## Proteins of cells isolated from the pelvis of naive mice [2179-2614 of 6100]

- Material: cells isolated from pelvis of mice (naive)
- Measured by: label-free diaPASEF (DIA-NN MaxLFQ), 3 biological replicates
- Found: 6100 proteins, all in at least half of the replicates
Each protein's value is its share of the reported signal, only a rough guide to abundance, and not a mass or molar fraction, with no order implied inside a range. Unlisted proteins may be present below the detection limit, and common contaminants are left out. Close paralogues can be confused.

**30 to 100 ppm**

| Gene | Description |
| --- | --- |
| Acat2 | Acetyl-CoA acetyltransferase, cytosolic |
| Acot13 | Acyl-coenzyme A thioesterase 13 |
| Acp2 | Lysosomal acid phosphatase |
| Acsf2 | Medium-chain acyl-CoA ligase ACSF2, mitochondrial |
| Acsl5 | Long-chain-fatty-acid--CoA ligase 5 |
| Actr5 | Actin-related protein 5 |
| Adam17 | Disintegrin and metalloproteinase domain-containing protein 17 |
| Adcy9 | Adenylate cyclase type 9 |
| Add2 | Beta-adducin |
| Adrm1 | Proteasomal ubiquitin receptor ADRM1 |
| Adsl | Adenylosuccinate lyase |
| Agfg2 | Arf-GAP domain and FG repeat-containing protein 2 |
| Agl | 4-alpha-glucanotransferase |
| Agps | Alkyldihydroxyacetonephosphate synthase, peroxisomal |
| Akap13 | A-kinase anchor protein 13 |
| Alas2 | 5-aminolevulinate synthase, erythroid-specific, mitochondrial |
| Aldh1a7 | Aldehyde dehydrogenase, cytosolic 1 |
| Aldh3a2 | Aldehyde dehydrogenase family 3 member A2 |
| Amigo1 | Amphoterin-induced protein 1 |
| Ankfy1 | Rabankyrin-5 |
| Anxa4 | Annexin A4 |
| Ap3s1 | AP-3 complex subunit sigma-1 |
| Arap1 | Arf-GAP with Rho-GAP domain, ANK repeat and PH domain-containing protein 1 |
| Arf5 | ADP-ribosylation factor 5 |
| Arfgef1 | Brefeldin A-inhibited guanine nucleotide-exchange protein 1 |
| Arhgap29 | Rho GTPase-activating protein 29 |
| Arhgap9 | ArhGAP9 |
| Arid3a | AT-rich interactive domain-containing protein 3A |
| Arid4a | AT-rich interactive domain-containing protein 4A |
| Arl3 | ADP-ribosylation factor-like protein 3 |
| Arrb1 | Beta-arrestin-1 |
| As3mt | Arsenite methyltransferase |
| Asl | Argininosuccinate lyase |
| Atad1 | Outer mitochondrial transmembrane helix translocase |
| Atad2b | ATPase family, AAA domain-containing 2B |
| Atg7 | Ubiquitin-like modifier-activating enzyme ATG7 |
| Atl3 | Atlastin-3 |
| Atp6v1d | V-type proton ATPase subunit D |
| Atp6v1h | V-type proton ATPase subunit H |
| Atp9a | Probable phospholipid-transporting ATPase IIA |
| Atxn10 | Ataxin-10 |
| AW551984 | Expressed sequence AW551984 |
| B4galt1 | Beta-1,4-galactosyltransferase 1 |
| B4galt5 | Beta-1,4-galactosyltransferase 5 |
| Bcat2 | Branched-chain-amino-acid aminotransferase, mitochondrial |
| Bdh1 | D-beta-hydroxybutyrate dehydrogenase, mitochondrial |
| Bloc1s2 | Biogenesis of lysosome-related organelles complex 1 subunit 2 |
| Bnip1 | Vesicle transport protein SEC20 |
| Bola1 | BolA-like protein 1 |
| Brd4 | Bromodomain-containing protein 4 |
| Brk1 | Protein BRICK1 |
| C5ar1 | C5a anaphylatoxin chemotactic receptor 1 |
| Capn2 | Calpain-2 catalytic subunit |
| Card9 | Caspase recruitment domain-containing protein 9 |
| Cars1 | Cysteine--tRNA ligase, cytoplasmic |
| Cbx1 | Chromobox protein homolog 1 |
| Ccdc25 | Coiled-coil domain-containing protein 25 |
| Ccdc6 | Coiled-coil domain-containing protein 6 |
| Ccm2 | Cerebral cavernous malformations protein 2 homolog |
| Ccs | Copper chaperone for superoxide dismutase |
| Cd48 | CD48 antigen |
| Cd93 | Complement component C1q receptor |
| Cdc42bpa | Serine/threonine-protein kinase MRCK alpha |
| Cdk10 | Cyclin-dependent kinase 10 |
| Cdk2 | Cyclin-dependent kinase 2 |
| Cdk9 | Cyclin-dependent kinase 9 |
| Cep170b | Centrosomal protein of 170 kDa protein B |
| Chac2 | Putative glutathione-specific gamma-glutamylcyclotransferase 2 |
| Chchd2 | Coiled-coil-helix-coiled-coil-helix domain-containing protein 2 |
| Chmp1a | Charged multivesicular body protein 1a |
| Chmp2a | Charged multivesicular body protein 2a |
| Chordc1 | Cysteine and histidine-rich domain-containing protein 1 |
| Ciapin1 | Anamorsin |
| Ckap5 | Cytoskeleton-associated protein 5 |
| Cks2 | Cyclin-dependent kinases regulatory subunit 2 |
| Clpx | ATP-dependent clpX-like chaperone, mitochondrial |
| Cluh | Clustered mitochondria protein homolog |
| Cmtr1 | Cap-specific mRNA (nucleoside-2'-O-)-methyltransferase 1 |
| Cnot3 | CCR4-NOT transcription complex subunit 3 |
| Cnpy4 | Protein canopy homolog 4 |
| Col12a1 | Collagen alpha-1(XII) chain |
| Col6a3 | Collagen, type VI, alpha 3 |
| Colgalt1 | Procollagen galactosyltransferase 1 |
| Comt | Catechol O-methyltransferase |
| Cope | Coatomer subunit epsilon |
| Cpa3 | Mast cell carboxypeptidase A |
| Cpne2 | Copine-2 |
| Cpsf3 | Cleavage and polyadenylation specificity factor subunit 3 |
| Creld1 | Protein disulfide isomerase Creld1 |
| Creld2 | Protein disulfide isomerase Creld2 |
| Cryl1 | Lambda-crystallin homolog |
| Cstdc4 | Cystatin domain-containing 4 |
| Cstf1 | Cleavage stimulation factor subunit 1 |
| Ctbs | Di-N-acetylchitobiase |
| Ctnnbl1 | Beta-catenin-like protein 1 |
| Cttn | Src substrate cortactin |
| Ddx23 | RNA helicase |
| Ddx42 | ATP-dependent RNA helicase DDX42 |
| Denr | Density-regulated protein |
| Dhrs7 | Dehydrogenase/reductase SDR family member 7 |
| Dhx16 | RNA helicase |
| Dmxl1 | DmX-like protein 1 |
| Dnah12 | Dynein axonemal heavy chain 12 |
| Dnajc13 | DnaJ heat shock protein family (Hsp40) member C13 |
| Dnajc3 | DnaJ homolog subfamily C member 3 |
| Dnajc5 | DnaJ homolog subfamily C member 5 |
| Dnajc7 | DnaJ homolog subfamily C member 7 |
| Dnm1 | Dynamin-1 |
| Dpf2 | Zinc finger protein ubi-d4 |
| Dpm1 | Dolichol-phosphate mannosyltransferase subunit 1 |
| Ebna1bp2 | Probable rRNA-processing protein EBP2 |
| Efl1 | Elongation factor-like GTPase 1 |
| Ehd4 | EH domain-containing protein 4 |
| Eif2ak1 | Eukaryotic translation initiation factor 2-alpha kinase 1 |
| Eif3m | Eukaryotic translation initiation factor 3 subunit M |
| Eif5b | Eukaryotic translation initiation factor 5B |
| Eloa | Elongin-A |
| Eml4 | Echinoderm microtubule-associated protein-like 4 |
| Endog | Endonuclease G, mitochondrial |
| Entpd1 | Ectonucleoside triphosphate diphosphohydrolase 1 |
| Epb41l1 | Band 4.1-like protein 1 |
| Epdr1 | Mammalian ependymin-related protein 1 |
| Epn1 | Epsin-1 |
| Erap1 | Endoplasmic reticulum aminopeptidase 1 |
| Erbin | Erbin |
| Exoc3 | Exocyst complex component 3 |
| F13b | Coagulation factor XIII B chain |
| F2 | Prothrombin |
| F5 | Coagulation factor V |
| FAM120A | Constitutive coactivator of PPAR-gamma-like protein 1 |
| Fam162a | Protein FAM162A |
| Fam91a1 | Protein FAM91A1 |
| Fcho2 | F-BAR domain only protein 2 |
| Fdps | Farnesyl pyrophosphate synthase |
| Fes | Tyrosine-protein kinase Fes/Fps |
| Fhl1 | Four and a half LIM domains protein 1 |
| Fhod3 | FH1/FH2 domain-containing protein 3 |
| Fkbp11 | Peptidyl-prolyl cis-trans isomerase FKBP11 |
| Fkbp15 | FK506-binding protein 15 |
| Flii | Protein flightless-1 homolog |
| Fmr1 | Fragile X messenger ribonucleoprotein 1 |
| Frg1 | Protein FRG1 |
| Fyb1 | FYN-binding protein 1 |
| Fyttd1 | UAP56-interacting factor |
| Gak | Cyclin-G-associated kinase |
| Gatad2a | Transcriptional repressor p66 alpha |
| Gatad2b | Transcriptional repressor p66-beta |
| Gbe1 | 1,4-alpha-glucan-branching enzyme |
| Gcc1 | GRIP and coiled-coil domain-containing protein 1 |
| Gfm1 | Elongation factor G, mitochondrial |
| Gls | Glutaminase kidney isoform, mitochondrial |
| Glt28d2 | N-acetylglucosaminyldiphosphodolichol N-acetylglucosaminyltransferase |
| Gm21876 | Predicted gene, 21876 |
| Gmeb1 | Glucocorticoid modulatory element-binding protein 1 |
| Gng10 | Guanine nucleotide-binding protein G(I)/G(S)/G(O) subunit gamma-10 |
| Gng5 | Guanine nucleotide-binding protein G(I)/G(S)/G(O) subunit gamma-5 |
| Gns | N-acetylglucosamine-6-sulfatase |
| Gon4l | GON-4-like protein |
| Gp1ba | Platelet glycoprotein Ib alpha chain |
| Gp1bb | Platelet glycoprotein Ib beta chain |
| Gps1 | COP9 signalosome complex subunit 1 |
| Gss | Glutathione synthetase |
| Gtf2b | Transcription initiation factor IIB |
| Guk1 | Guanylate kinase |
| Gys1 | Glycogen [starch] synthase, muscle |
| Haus1 | HAUS augmin-like complex subunit 1 |
| Hck | Tyrosine-protein kinase HCK |
| Hdgfl2 | Hepatoma-derived growth factor-related protein 2 |
| Hgs | Hepatocyte growth factor-regulated tyrosine kinase substrate |
| Hibadh | 3-hydroxyisobutyrate dehydrogenase, mitochondrial |
| Hnrnph2 | Heterogeneous nuclear ribonucleoprotein H2 |
| Hook3 | Protein Hook homolog 3 |
| Hpf1 | Histone PARylation factor 1 |
| Hsd17b11 | Estradiol 17-beta-dehydrogenase 11 |
| Hsdl2 | Hydroxysteroid dehydrogenase-like protein 2 |
| Hspb6 | Heat shock protein beta-6 |
| Ifi30 | Gamma-interferon-inducible lysosomal thiol reductase |
| Igfbp4 | Insulin-like growth factor-binding protein 4 |
| Ilf2 | Interleukin enhancer-binding factor 2 |
| Ilkap | Integrin-linked kinase-associated serine/threonine phosphatase 2C |
| Impa2 | Inositol monophosphatase 2 |
| Incenp | Inner centromere protein |
| Inpp1 | Inositol polyphosphate 1-phosphatase |
| Ipo9 | Importin-9 |
| Isca2 | Iron-sulfur cluster assembly 2 homolog, mitochondrial |
| Itih1 | Inter-alpha-trypsin inhibitor heavy chain H1 |
| Kif21a | Kinesin-like protein KIF21A |
| Kif4 | Chromosome-associated kinesin KIF4 |
| Kpna2 | Importin subunit alpha-1 |
| Ksr2 | Kinase suppressor of Ras 2 |
| Lamtor1 | Ragulator complex protein LAMTOR1 |
| Lcat | Phosphatidylcholine-sterol acyltransferase |
| Lims1 | LIM and senescent cell antigen-like-containing domain protein 1 |
| Lpcat2 | Lysophosphatidylcholine acyltransferase 2 |
| Lrp1 | Prolow-density lipoprotein receptor-related protein 1 |
| Lrrc20 | Leucine-rich repeat-containing protein 20 |
| Lyn | Tyrosine-protein kinase Lyn |
| Map3k5 | Mitogen-activated protein kinase kinase kinase 5 |
| Marcks | Myristoylated alanine-rich C-kinase substrate |
| Mark2 | Serine/threonine-protein kinase MARK2 |
| Mcpt4 | Mast cell protease 4 |
| Mgam | Maltase-glucoamylase |
| Mgst1 | Microsomal glutathione S-transferase 1 |
| Mix23 | Protein MIX23 |
| Mob3a | MOB kinase activator 3A |
| Mpeg1 | Macrophage-expressed gene 1 protein |
| Mphosph8 | M-phase phosphoprotein 8 |
| Mpp3 | MAGUK p55 subfamily member 3 |
| Mrc1 | Macrophage mannose receptor 1 |
| Mre11 | Double-strand break repair protein MRE11 |
| Mrto4 | mRNA turnover protein 4 homolog |
| Msh6 | DNA mismatch repair protein Msh6 |
| Mtap | S-methyl-5'-thioadenosine phosphorylase |
| Mtch2 | Mitochondrial carrier homolog 2 |
| Mtmr2 | Phosphatidylinositol-3,5-bisphosphate 3-phosphatase MTMR2 |
| Mydgf | Myeloid-derived growth factor |
| Myef2 | Myelin expression factor 2 |
| Myh10 | Myosin-10 |
| Myl6b | Myosin light chain 6B |
| Myo5a | Unconventional myosin-Va |
| Myom1 | Myomesin-1 |
| Naa15 | N-alpha-acetyltransferase 15, NatA auxiliary subunit |
| Nalf1 | NALCN channel auxiliary factor 1 |
| Nat2 | Arylamine N-acetyltransferase 2 |
| Nbeal2 | Neurobeachin-like protein 2 |
| Ncam1 | Neural cell adhesion molecule 1 |
| Ncaph | Condensin complex subunit 2 |
| Nceh1 | Neutral cholesterol ester hydrolase 1 |
| Ndufb7 | NADH dehydrogenase [ubiquinone] 1 beta subcomplex subunit 7 |
| Nedd4l | E3 ubiquitin-protein ligase NEDD4-like |
| Nfs1 | Cysteine desulfurase |
| Nfyc | Nuclear transcription factor Y subunit gamma |
| Nhp2 | H/ACA ribonucleoprotein complex subunit 2 |
| Nmes1 | Normal mucosa of esophagus-specific gene 1 protein |
| Nmt1 | Glycylpeptide N-tetradecanoyltransferase 1 |
| Nop58 | Nucleolar protein 58 |
| Nqo2 | Ribosyldihydronicotinamide dehydrogenase [quinone] |
| Nrf1 | Nuclear respiratory factor 1 |
| Nt5c3b | 7-methylguanosine phosphate-specific 5'-nucleotidase |
| Nudt16 | U8 snoRNA-decapping enzyme |
| Nudt3 | Diphosphoinositol polyphosphate phosphohydrolase 1 |
| Nup205 | Nucleoporin 205 |
| Nup43 | Nucleoporin Nup43 |
| Nup58 | Nucleoporin p58/p45 |
| Ociad1 | OCIA domain-containing protein 1 |
| Ogfr | Opioid growth factor receptor |
| Orc5 | Origin recognition complex subunit 5 |
| Osbpl8 | Oxysterol-binding protein-related protein 8 |
| Otud5 | OTU domain-containing protein 5 |
| Paip1 | Polyadenylate-binding protein-interacting protein 1 |
| Paox | Peroxisomal N(1)-acetyl-spermine/spermidine oxidase |
| Parvb | Beta-parvin |
| Pcyt1a | Choline-phosphate cytidylyltransferase A |
| Pde6d | Retinal rod rhodopsin-sensitive cGMP 3',5'-cyclic phosphodiesterase subunit delta |
| Pds5b | Sister chromatid cohesion protein PDS5 homolog B |
| Pdzd8 | PDZ domain-containing protein 8 |
| Pfdn5 | Prefoldin subunit 5 |
| Pfkfb4 | 6-phosphofructo-2-kinase/fructose-2,6-bisphosphatase 4 |
| Pfkl | ATP-dependent 6-phosphofructokinase, liver type |
| Pfkm | ATP-dependent 6-phosphofructokinase, muscle type |
| Phf20 | PHD finger protein 20 |
| Phf3 | PHD finger protein 3 |
| Pias4 | E3 SUMO-protein ligase PIAS4 |
| Pin4 | Peptidyl-prolyl cis-trans isomerase NIMA-interacting 4 |
| Pip4k2c | Phosphatidylinositol 5-phosphate 4-kinase type-2 gamma |
| Pla2g15 | Lysosomal phospholipase A and acyltransferase |
| Plaa | Phospholipase A-2-activating protein |
| Plcb2 | 1-phosphatidylinositol 4,5-bisphosphate phosphodiesterase beta-2 |
| Plch1 | 1-phosphatidylinositol 4,5-bisphosphate phosphodiesterase eta-1 |
| Plekho1 | Pleckstrin homology domain-containing family O member 1 |
| Pmf1 | Polyamine-modulated factor 1 |
| Pmpca | Mitochondrial-processing peptidase subunit alpha |
| Pold1 | DNA polymerase delta catalytic subunit |
| Poldip3 | Polymerase delta-interacting protein 3 |
| Polr2i | DNA-directed RNA polymerase II subunit RPB9 |
| Ppat | Amidophosphoribosyltransferase |
| Ppig | Peptidyl-prolyl cis-trans isomerase G |
| Ppp1cc | Serine/threonine-protein phosphatase PP1-gamma catalytic subunit |
| Ppp1r9b | Neurabin-2 |
| Ppp2r2a | Serine/threonine-protein phosphatase 2A 55 kDa regulatory subunit B alpha isoform |
| Ppp2r5d | Serine/threonine-protein phosphatase 2A 56 kDa regulatory subunit |
| Ppp5c | Serine/threonine-protein phosphatase 5 |
| Ppp6c | Serine/threonine-protein phosphatase 6 catalytic subunit |
| Prkaa1 | 5'-AMP-activated protein kinase catalytic subunit alpha-1 |
| Prkar2b | cAMP-dependent protein kinase type II-beta regulatory subunit |
| Prkcb | Protein kinase C beta type |
| Prkce | Protein kinase C epsilon type |
| Prmt5 | Protein arginine N-methyltransferase 5 |
| Prp4k | Serine/threonine-protein kinase PRP4 homolog |
| Prpf4 | U4/U6 small nuclear ribonucleoprotein Prp4 |
| Prpf40a | Pre-mRNA-processing factor 40 homolog A |
| Prxl2a | Peroxiredoxin-like 2A |
| Psmb9 | Proteasome subunit beta type-9 |
| Psmd4 | 26S proteasome non-ATPase regulatory subunit 4 |
| Ptpre | Receptor-type tyrosine-protein phosphatase epsilon |
| Pts | 6-pyruvoyl tetrahydrobiopterin synthase |
| Purb | Transcriptional regulator protein Pur-beta |
| Pxn | Paxillin |
| Pxylp1 | 2-phosphoxylose phosphatase 1 |
| Pycr3 | Pyrroline-5-carboxylate reductase 3 |
| Pygb | Glycogen phosphorylase, brain form |
| Pym1 | Partner of Y14 and mago |
| Q9D9C7 | Uncharacterized protein C3orf62 homolog |
| Rab11fip1 | Rab11 family-interacting protein 1 |
| Rab1b | Ras-related protein Rab-1B |
| Rab8a | Ras-related protein Rab-8A |
| Rab8b | Ras-related protein Rab-8B |
| Rabif | Guanine nucleotide exchange factor MSS4 |
| Rabl2 | Rab-like protein 2A |
| Rad21 | Double-strand-break repair protein rad21 homolog |
| Ralb | Ras-related protein Ral-B |
| Ralgapa2 | Ral GTPase-activating protein subunit alpha-2 |
| Raver1 | Ribonucleoprotein PTB-binding 1 |
| Rbm10 | RNA-binding protein 10 |
| Rcor1 | REST corepressor 1 |
| Reep5 | Receptor expression-enhancing protein 5 |
| Rexo2 | Oligoribonuclease, mitochondrial |
| Rfc2 | Replication factor C subunit 2 |
| Rgcc | Regulator of cell cycle RGCC |
| Rgs19 | Regulator of G-protein signaling 19 |
| Rheb | GTP-binding protein Rheb |
| Ribc2 | RIB43A-like with coiled-coils protein 2 |
| Ripk3 | Receptor-interacting serine/threonine-protein kinase 3 |
| Rnf168 | E3 ubiquitin-protein ligase RNF168 |
| Rnf212b | E3 ubiquitin-protein ligase RNF212B |
| Rnf40 | E3 ubiquitin-protein ligase BRE1B |
| Rnmt | mRNA cap guanine-N(7) methyltransferase |
| Rock1 | Rho-associated protein kinase 1 |
| Rpl13a | Large ribosomal subunit protein uL13 |
| Rps15 | Small ribosomal subunit protein uS19 |
| Rps24 | Small ribosomal subunit protein eS24 |
| Rps6ka1 | Ribosomal protein S6 kinase alpha-1 |
| Rps6ka3 | Ribosomal protein S6 kinase alpha-3 |
| Rps6ka5 | Ribosomal protein S6 kinase alpha-5 |
| Rrm2 | Ribonucleoside-diphosphate reductase subunit M2 |
| Rtl5 | Retrotransposon Gag-like protein 5 |
| Samm50 | Sorting and assembly machinery component 50 homolog |
| Samsn1 | SAM domain-containing protein SAMSN-1 |
| Scamp2 | Secretory carrier-associated membrane protein 2 |
| Scarb2 | Lysosome membrane protein 2 |
| Sec11c | Signal peptidase complex catalytic subunit SEC11C |
| Sec14l2 | SEC14-like protein 2 |
| Sell | L-selectin |
| Serpina3k | Serine protease inhibitor A3K |
| Serpine2 | Glia-derived nexin |
| Serping1 | Plasma protease C1 inhibitor |
| Sfxn3 | Sideroflexin-3 |
| Shmt1 | Serine hydroxymethyltransferase, cytosolic |
| Sin3a | Paired amphipathic helix protein Sin3a |
| Slc16a1 | Monocarboxylate transporter 1 |
| Slc16a7 | Monocarboxylate transporter 2 |
| Slc25a13 | Electrogenic aspartate/glutamate antiporter SLC25A13, mitochondrial |
| Slc44a2 | Choline transporter-like protein 2 |
| Slirp | SRA stem-loop-interacting RNA-binding protein, mitochondrial |
| Smarca4 | SWI/SNF-related matrix-associated actin-dependent regulator of chromatin subfamily A member 4 |
| Smc1b | Structural maintenance of chromosomes protein 1B |
| Snap29 | Synaptosomal-associated protein 29 |
| Snrpc | U1 small nuclear ribonucleoprotein C |
| Snx6 | Sorting nexin-6 |
| Sort1 | Sortilin |
| Spag7 | Sperm-associated antigen 7 |
| Spcs1 | Signal peptidase complex subunit 1 |
| Spr | Sepiapterin reductase |
| Sqor | Sulfide:quinone oxidoreductase, mitochondrial |
| Srl | Sarcalumenin |
| Ssbp1 | Single-stranded DNA-binding protein, mitochondrial |
| Stat3 | Signal transducer and activator of transcription 3 |
| Stfa1 | Stefin-1 |
| Sting1 | Stimulator of interferon genes protein |
| Stk3/Stk4 | Serine/threonine-protein kinase 3 |
| Strn4 | Striatin-4 |
| Stx11 | Syntaxin-11 |
| Stx12 | Syntaxin-12 |
| Stx8 | Syntaxin-8 |
| Suox | Sulfite oxidase, mitochondrial |
| Svil | Supervillin |
| Syf2 | Pre-mRNA-splicing factor SYF2 |
| Syk | Tyrosine-protein kinase SYK |
| Syn1 | Synapsin-1 |
| Syne2 | Nesprin-2 |
| Synj2bp | Synaptojanin-2-binding protein |
| Tacc1 | Transforming acidic coiled-coil-containing protein 1 |
| Taf15 | TAF15 RNA polymerase II, TATA box binding protein (TBP)-associated factor |
| Tap2 | Antigen peptide transporter 2 |
| Tbc1d10c | Carabin |
| Tbc1d13 | TBC1 domain family member 13 |
| Tbk1 | Serine/threonine-protein kinase TBK1 |
| Tent4b | Terminal nucleotidyltransferase 4B |
| Thop1 | Thimet oligopeptidase |
| Thumpd1 | THUMP domain-containing protein 1 |
| Timm8b | Mitochondrial import inner membrane translocase subunit Tim8 B |
| Tmed4 | Transmembrane emp24 domain-containing protein 4 |
| Tmx1 | Thioredoxin-related transmembrane protein 1 |
| Tnfaip8l2 | Tumor necrosis factor alpha-induced protein 8-like protein 2 |
| Tnks | Poly [ADP-ribose] polymerase tankyrase-1 |
| Tnpo1 | Transportin-1 |
| Tnpo3 | Transportin-3 |
| Tomm20 | Mitochondrial import receptor subunit TOM20 homolog |
| Tra2a | Transformer-2 protein homolog alpha |
| Trak1 | Trafficking kinesin-binding protein 1 |
| Tsc22d4 | TSC22 domain family protein 4 |
| Tsr2 | Pre-rRNA-processing protein TSR2 homolog |
| Tubg1/Tubg2 | Tubulin gamma-1 chain |
| Twf1 | Twinfilin-1 |
| Txndc11 | Thioredoxin domain-containing protein 11 |
| Ube2b | Ubiquitin-conjugating enzyme E2 B |
| Ube2z | Ubiquitin-conjugating enzyme E2 Z |
| Ubqln2 | Ubiquilin-2 |
| Ubr2 | E3 ubiquitin-protein ligase UBR2 |
| Ubxn7 | UBX domain-containing protein 7 |
| Uchl1 | Ubiquitin carboxyl-terminal hydrolase isozyme L1 |
| Ufc1 | Ubiquitin-fold modifier-conjugating enzyme 1 |
| Ugt1a9/Ugt1a1/Ugt1a7 | UDP-glucuronosyltransferase 1A9 |
| Ulk2 | Serine/threonine-protein kinase ULK2 |
| Urm1 | Ubiquitin-related modifier 1 |
| Usp4 | Ubiquitin carboxyl-terminal hydrolase 4 |
| Utrn | Utrophin |
| Vcam1 | Vascular cell adhesion protein 1 |
| Vnn1 | Pantetheinase |
| Vps25 | Vacuolar protein-sorting-associated protein 25 |
| Vps26a | Vacuolar protein sorting-associated protein 26A |
| Vps26b | Vacuolar protein sorting-associated protein 26B |
| Vps41 | Vacuolar protein sorting-associated protein 41 homolog |
| Vtn | Vitronectin |
| Vwa5a | von Willebrand factor A domain-containing protein 5A |
| Washc1 | WASH complex subunit 1 |
| Wbp2 | WW domain-binding protein 2 |
| Wdhd1 | WD repeat and HMG-box DNA-binding protein 1 |
| Wdr18 | WD repeat-containing protein 18 |
| Yod1 | Ubiquitin thioesterase OTU1 |
| Zc3h18 | Zinc finger CCCH domain-containing protein 18 |
| Zfand2b | AN1-type zinc finger protein 2B |
| Zfyve19 | Abscission/NoCut checkpoint regulator |
| Znf512 | Zinc finger protein 512 |
| Zpr1 | Zinc finger protein ZPR1 |
| Zw10 | Centromere/kinetochore protein zw10 homolog |